Homo sapiens ARID1B, AT-rich interactive domain-containing protein 1B (entries 1 to 252 of 504)

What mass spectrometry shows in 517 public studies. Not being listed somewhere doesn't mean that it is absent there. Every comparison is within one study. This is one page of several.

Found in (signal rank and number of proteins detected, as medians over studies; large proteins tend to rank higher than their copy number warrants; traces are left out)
  D283 Med cells: #700 of 9600 (1 study)
  NCI-H929 cells: #950 of 8500 (1 study)
  spleen: #630 of 3200 (1 study)
  iPSC-derived neural cells: #1000 of 8300 (1 study)
  K029A cells: #940 of 6600 (1 study)
  CD34+ hematopoietic stem/progenitor cells: #1100 of 7000 (1 study)
  OCI-Ly1 cells: #1200 of 7900 (1 study)
  KBM-7 cells: #1300 of 7500 (1 study)
  Burkitt lymphoma tumor: #1100 of 4900 (1 study)
  ARPE-19 cells: #1500 of 8300 (1 study)
  brain endothelial cells: #1500 of 8500 (1 study)
  iPSC-derived neuronal cells: #1500 of 7600 (1 study)
  lung endothelial cells: #1600 of 8500 (1 study)
  kidney endothelial cells: #1600 of 8500 (1 study)
  monocyte-derived mature dendritic cells: #1100 of 3900 (1 study)
  aortic endothelial cells: #1600 of 8600 (1 study)
  THP-1 macrophages (Homo sapiens with Vaccinia virus): #1500 of 7200 (1 study)
  fibroblasts (Homo sapiens with Human betaherpesvirus 5): #1500 of 6900 (1 study)
  MEL202 R625G-DEG cells: #1600 of 7900 (1 study)
  JJN-3 cells: #1700 of 8400 (1 study)
  liver endothelial cells: #1700 of 8400 (1 study)
  embryoid bodies: #1700 of 7200 (1 study)
  BT-20 cells: #1800 of 8100 (1 study)
  lentoid bodies: #2000 of 8700 (1 study)
  mature monocyte-derived dendritic cells: #1300 of 3800 (1 study)
  tumor: #1700 of 6200 (1 study)
  cardiac endothelial cells: #2000 of 8400 (1 study)
  blood outgrowth endothelial cells: #2000 of 8300 (1 study)
  medulloblastoma tumor: #2000 of 8300 (1 study)
  TT cells: #2000 of 8100 (1 study)
  HEK293 Flp-In cells: #2100 of 8400 (1 study)
  Merkel cell carcinoma xenograft tumor (Homo sapiens with Mus musculus): #2400 of 11000 (1 study)
  HaCaT cells (Homo sapiens with Human alphaherpesvirus 1): #1900 of 6600 (1 study)
  induced neurons: #2000 of 7600 (3 studies, 940 to 2200)
  NALM-6 cells: #2100 of 8100 (1 study)
  medulloblastoma: #2100 of 7700 (2 studies, 1900 to 2200)
  peripheral blood leukocytes: #1500 of 4100 (1 study)
  HFFF-TERT fibroblasts (Homo sapiens with Human betaherpesvirus 5): #2000 of 7000 (2 studies, 1800 to 2200)
  RC-K8 cells: #2100 of 7800 (1 study)
  mature monocyte-derived dendritic cells (Homo sapiens with human herpesvirus 1): #1500 of 3800 (1 study)
  LS180 cells: #2500 of 11000 (1 study)
  thyroid gland: #1500 of 4000 (1 study)
  T-ALL cells: #2100 of 7500 (1 study)
  cultured breast cell line: #2100 of 6900 (1 study)
  SU.86.86 cells: #2200 of 7900 (1 study)
  iPSC-derived midbrain progenitor cells: #2100 of 6700 (1 study)
  embryonic stem cells: #2200 of 7200 (5 studies, 1300 to 4300)
  COR-L24 cells: #2400 of 8500 (1 study)
  SK-N-BE(2) cells: #1900 of 5600 (1 study)
  mesenchymal stem cells: #2200 of 6900 (2 studies, 1500 to 2800)
  SCaBER cells: #1900 of 5400 (1 study)
  iPSC-derived cardiomyocytes: #2100 of 6400 (2 studies, 1800 to 2400)
  UM-UC-3 cells: #1900 of 5200 (1 study)
  MAST109 cells: #2500 of 8700 (1 study)
  1321N1 cells: #2800 of 11000 (1 study)
  Mast97 cells: #2500 of 8700 (1 study)
  TIG-3 cells: #2200 of 6700 (1 study)
  SK-MEL-28 cells: #2800 of 11000 (1 study)
  NCI-H1568 cells: #2300 of 7200 (1 study)
  HD-MB03 cells: #1800 of 4300 (2 studies, 1500 to 2100)
  NB1 cells: #2500 of 8300 (2 studies, 1200 to 3900)
  fibroblasts (Homo sapiens with Murine respirovirus): #2400 of 7300 (1 study)
  N/TERT-1 keratinocytes: #2300 of 6900 (1 study)
  HFFF-TERT fibroblasts (Homo sapiens with human cytomegalovirus): #2100 of 5800 (1 study)
  mesangial cells: #2300 of 6800 (1 study)
  HL-60 cells: #2100 of 5600 (2 studies, 2000 to 2300)
  RS4;11 cells: #2200 of 5800 (1 study)
  urothelial cells (Homo sapiens with BK polyomavirus): #2500 of 7500 (1 study)
  acute myeloid leukemia cells: #1900 of 4300 (1 study)
  SH-SY5Y cells: #2500 of 7500 (12 studies, middle half 2000 to 3100)
  HFFF-TERT fibroblasts (Homo sapiens with Vaccinia virus): #2400 of 6900 (2 studies, 2000 to 2800)
  TEX cells: #2400 of 6800 (1 study)
  skin tumor: #2300 of 6500 (1 study)
  HPAC cells: #2300 of 6100 (1 study)
  BT-549 cells: #2500 of 7200 (2 studies, 2200 to 2700)
  SK-N-BE(2) cells (Homo sapiens with Human alphaherpesvirus 3): #2200 of 5600 (1 study)
  neural progenitor cells: #2500 of 7300 (3 studies, 2200 to 3000)
  HFFF-TERT fibroblasts: #2400 of 6900 (2 studies, 2000 to 2900)
  WaGa cells (Homo sapiens with Merkel cell polyomavirus): #1900 of 4200 (1 study)
  U2OS cells: #2400 of 6700 (12 studies, middle half 2200 to 3700)
  KYSE-270 cells: #2700 of 8300 (1 study)
  urothelial cells: #2600 of 7500 (1 study)
  iPSC-derived retinal pigment epithelium: #2600 of 7600 (1 study)
  umbilical vein endothelial cells: #2400 of 6500 (1 study)
  bone marrow plasma cells: #2300 of 5900 (1 study)
  HEK293T cells (Homo sapiens with Severe acute respiratory syndrome coronavirus 2): #2200 of 5200 (1 study)
  CD34+ bone marrow cells: #2000 of 4100 (1 study)
  MNT-1 cells: #2300 of 5800 (2 studies, 1600 to 3100)
  HT-1080 cells: #2900 of 8500 (2 studies, 2600 to 3200)
  neurons: #2400 of 5800 (1 study)
  SNU-423 cells: #2600 of 6600 (1 study)
  SUM159PT cells: #2500 of 6400 (3 studies, 1900 to 3300)
  renal proximal tubular epithelial cells (Homo sapiens with BK polyomavirus): #2700 of 7500 (1 study)
  U1 cells (Homo sapiens with Human immunodeficiency virus 1): #2500 of 6400 (1 study)
  Flp-In 293 cells: #2800 of 7700 (1 study)
  fibroblasts: #2700 of 7000 (4 studies, 1800 to 3100)
  renal proximal tubular epithelial cells: #2800 of 7500 (1 study)
  peripheral blood AML blasts: #2400 of 5500 (1 study)
  NCI-H660 cells: #3100 of 9500 (1 study)
  induced pluripotent stem cells: #2800 of 7800 (12 studies, middle half 2400 to 3800)
  ME-1 cells: #2500 of 5800 (1 study)
  fibroblasts (Homo sapiens with human cytomegalovirus): #2600 of 6600 (1 study)
  iPSC-derived neurons: #2700 of 6900 (5 studies, 1200 to 4500)
  peripheral blood leukemia cells: #2400 of 5600 (3 studies, 2000 to 2800)
  Ewing sarcoma cells: #2800 of 7300 (1 study)
  stem cell-derived cerebral organoids: #2400 of 5600 (1 study)
  monocyte-derived mature dendritic cells (Homo sapiens with Human alphaherpesvirus 1): #2100 of 3900 (1 study)
  memory T cells: #2400 of 5500 (1 study)
  cervical squamous cell carcinoma cells: #2600 of 6300 (1 study)
  dentate gyrus: #2300 of 4900 (1 study)
  VCaP cells: #2800 of 7100 (1 study)
  KM12L4a cells: #2500 of 5600 (1 study)
  AML blasts: #2500 of 5800 (2 studies, 1800 to 3300)
  KCNR cells: #3200 of 8700 (1 study)
  mobilized peripheral blood CD34+ cells: #3100 of 8300 (1 study)
  THP-1 macrophages: #2500 of 5600 (3 studies, 1500 to 3700)
  AML cells: #2600 of 5800 (4 studies, 1100 to 3900)
  monocyte-derived mature dendritic cells (Homo sapiens with Human alphaherpesvirus 2): #2100 of 3900 (1 study)
  SaOS-2 cells: #2900 of 7000 (1 study)
  iPSC-derived cardioids: #2300 of 4600 (1 study)
  A549-hACE2 cells: #2800 of 6700 (1 study)
  anterior lens capsule: #2600 of 5500 (1 study)
  giant cell tumor of bone cells: #2900 of 7000 (1 study)
  leukemic stem/progenitor cells: #3100 of 7800 (1 study)
  Hep3B2.1-7 cells: #2800 of 6600 (1 study)
  MD55A3 cells: #3100 of 7700 (1 study)
  IMR-32 cells: #2000 of 3200 (1 study)
  1BR3-hTERT cells: #3000 of 7400 (1 study)
  PeTa cells: #2100 of 3700 (1 study)
  pancreatic cancer cell lines: #2100 of 3500 (1 study)
  double-positive cells: #2700 of 5800 (1 study)
  NBL-S cells: #2200 of 3900 (1 study)
  OPM-2 cells: #3200 of 8100 (1 study)
  A549-hACE2 cells (Homo sapiens with Severe acute respiratory syndrome coronavirus 2): #2900 of 6700 (1 study)
  22Rv1 cells: #2900 of 6700 (3 studies, 2200 to 4600)
  U937 cells: #2700 of 5800 (5 studies, 1900 to 3300)
  kidney tubular epithelial cells: #3400 of 9200 (1 study)
  T2 cells: #2500 of 4700 (1 study)
  HepG2 cells: #3100 of 7400 (14 studies, middle half 2600 to 4100)
  Hs 578T cells: #2700 of 5600 (2 studies, 1900 to 3500)
  EOL-1 cells: #2800 of 5900 (1 study)
  Kasumi-1 cells: #2600 of 5000 (2 studies, 2100 to 3000)
  peripheral blood mononuclear cells: #2800 of 5900 (3 studies, 900 to 3300)
  SCC13 cells: #2400 of 4400 (1 study)
  MOLT-4 cells: #2700 of 5600 (2 studies, 2100 to 3300)
  iPSC-derived cortical neurons: #2500 of 4600 (1 study)
  PEO1 cells: #2900 of 6300 (1 study)
  UT-7 cells: #2800 of 5900 (1 study)
  brain organoids (Homo sapiens with Oropouche virus): #2700 of 5200 (1 study)
  SEM cells: #3400 of 8100 (1 study)
  kidney tubules: #2600 of 5000 (1 study)
  SET-2 cells: #2900 of 5900 (1 study)
  SW1990 cells: #3100 of 7000 (1 study)
  HEL92.1.7 cells: #2900 of 5800 (1 study)
  interventricular septum: #2800 of 5400 (1 study)
  Flp-In T-REx 293 cells: #3400 of 8300 (1 study)
  SK-MEL-239 cells: #2600 of 4700 (1 study)
  iPSC-derived cardiac cells: #3100 of 6800 (1 study)
  BE(2)-C cells: #2800 of 5400 (2 studies, 2400 to 3200)
  KG-1 cells: #3000 of 6000 (1 study)
  telencephalic organoids: #2900 of 5900 (1 study)
  iPSC-derived dopaminergic neurons: #3600 of 8800 (1 study)
  pancreatic cancer cells: #3000 of 6300 (1 study)
  pluripotent stem cell-derived neurons: #2400 of 4100 (1 study)
  A549-ACE2 cells: #3000 of 6300 (1 study)
  hESC-derived organoids: #3200 of 7200 (1 study)
  foreskin fibroblasts: #3200 of 7200 (1 study)
  SNU-C5 cells (Homo sapiens with Escherichia coli): #3700 of 9100 (1 study)
  HEK293T cells: #3200 of 7100 (20 studies, middle half 2500 to 3900)
  tonsil: #2700 of 5000 (1 study)
  VL-17A cells: #3000 of 6100 (1 study)
  ERα-CALUX cells: #2700 of 4700 (1 study)
  cortical organoids: #2900 of 5500 (2 studies, 2400 to 3400)
  MM.1S cells: #3300 of 7000 (3 studies, 2900 to 4400)
  RKO cells: #3300 of 7000 (5 studies, 3200 to 4000)
  HEK293 cells: #3300 of 7100 (27 studies, middle half 2300 to 4100)
  KG-1a cells: #3000 of 6000 (1 study)
  2-cell embryo: #3100 of 6100 (1 study)
  PC-3 cells: #3400 of 7600 (3 studies, 3400 to 4100)
  DAOY cells: #3300 of 7000 (1 study)
  THP-1 cells: #3100 of 6100 (10 studies, middle half 2600 to 3300)
  HFFF2 cells (Homo sapiens with Human betaherpesvirus 5): #3300 of 6800 (1 study)
  OCI-AML3 cells: #3100 of 6000 (1 study)
  RD cells: #3500 of 7700 (2 studies, 3000 to 4000)
  NB4 cells: #3100 of 6000 (1 study)
  PSN1 cells: #3800 of 8900 (1 study)
  neural stem cells: #3700 of 8400 (2 studies, 2600 to 4700)
  A549-ACE2 cells (Homo sapiens with Severe acute respiratory syndrome coronavirus 2): #3200 of 6300 (1 study)
  pancreatic tumor: #3600 of 8200 (2 studies, 3500 to 3800)
  MKL-1 cells (Homo sapiens with Merkel cell polyomavirus): #2500 of 3900 (1 study)
  Ishikawa cells: #3300 of 6800 (1 study)
  head and neck squamous cell carcinoma tumor: #3800 of 9200 (1 study)
  naive T cells: #3000 of 5400 (1 study)
  SNU-C5 cells: #3600 of 8000 (1 study)
  MCF7 and T47D cells: #3500 of 7400 (1 study)
  A549 cells (Homo sapiens with Influenza A virus): #3800 of 8800 (2 studies, 3000 to 4600)
  EBC-1 cells: #3400 of 7100 (1 study)
  Ramos cells: #3300 of 6600 (3 studies, 2100 to 3500)
  SK-OV-3 cells: #2500 of 3900 (1 study)
  kidney organoids: #2400 of 3400 (1 study)
  chronic lymphocytic leukemia cells: #2600 of 4000 (2 studies, 2500 to 2600)
  WM239A cells: #3400 of 7200 (1 study)
  OCI-AML5 cells: #3100 of 5900 (1 study)
  OCI-AML2 cells: #3000 of 5200 (2 studies, 2500 to 3400)
  SD-1 cells: #3100 of 5700 (1 study)
  HaCaT cells: #3800 of 8400 (3 studies, 2200 to 4300)
  HT-29 cells: #3900 of 9100 (3 studies, 3200 to 4200)
  cerebral organoids: #3400 of 6800 (5 studies, 2000 to 4200)
  articular chondrocytes: #3500 of 7200 (1 study)
  U-87 MG cells: #3700 of 7900 (2 studies, 3400 to 4000)
  BeWo b30 cells: #2600 of 4000 (1 study)
  nasal mucosa: #2600 of 4000 (1 study)
  H9 embryonic stem cells: #2800 of 4600 (1 study)
  retinal pigment epithelium: #3600 of 7100 (1 study)
  germinal vesicle oocytes: #3300 of 6000 (1 study)
  MM6 cells: #3300 of 5900 (1 study)
  MOLM-13 cells: #3700 of 7600 (2 studies, 3100 to 4300)
  GAMG cells: #3500 of 7000 (2 studies, 3300 to 3800)
  sperm: #3000 of 5000 (1 study)
  HCT116 cells: #3800 of 8100 (8 studies, middle half 3400 to 3900)
  melanoma cells: #3700 of 7400 (1 study)
  CD4+CCR6+ T cells: #3000 of 5000 (1 study)
  HLE-B3 cells: #2900 of 4600 (1 study)
  valve interstitial cells: #3700 of 7600 (1 study)
  Mono-Mac-6 cells: #3300 of 6000 (1 study)
  MCF-7 cells: #3600 of 7100 (12 studies, middle half 3200 to 4300)
  pancreas: #3200 of 5400 (2 studies, 3000 to 3400)
  LX-2 cells: #3700 of 7300 (2 studies, 2500 to 4900)
  SKM-1 cells: #3400 of 6000 (1 study)
  A549 cells: #3700 of 7300 (15 studies, middle half 3500 to 4000)
  MDA-MB-468 cells: #3600 of 6700 (3 studies, 2800 to 4000)
  KM12C cells: #3600 of 6800 (1 study)
  EA.hy926 cells: #3900 of 7900 (2 studies, 3700 to 4000)
  breast tumor: #3300 of 5700 (2 studies, 2400 to 4200)
  LP-1 cells: #3900 of 8100 (1 study)
  HAP1 cells: #3700 of 7100 (8 studies, middle half 3200 to 4000)
  kidney: #3500 of 6400 (1 study)
  CD4+ T cells: #3900 of 7700 (2 studies, 2800 to 5000)
  cultured cancer cells: #4000 of 8300 (1 study)
  colorectal cancer organoids: #3500 of 6300 (2 studies, 3000 to 4000)
  HUVEC: #4100 of 8500 (3 studies, 1400 to 4700)
  pancreatic neuroendocrine neoplasm: #3700 of 7000 (1 study)
  SIG-M5 cells: #3400 of 5800 (1 study)
  brain: #3500 of 6300 (1 study)
  PL-21 cells: #3400 of 5700 (1 study)
  differentiated neural progenitor cells: #3400 of 5900 (1 study)
  HFFF2 cells: #3600 of 6700 (1 study)
  SW620 cells: #3700 of 6800 (3 studies, 3000 to 4000)
  Jurkat cells: #3800 of 7100 (10 studies, middle half 3300 to 4200)
  A375 cells: #3800 of 7400 (6 studies, 3300 to 4200)
  pleura: #3300 of 5500 (1 study)
  pancreatic islets: #3400 of 5800 (2 studies, 2700 to 4100)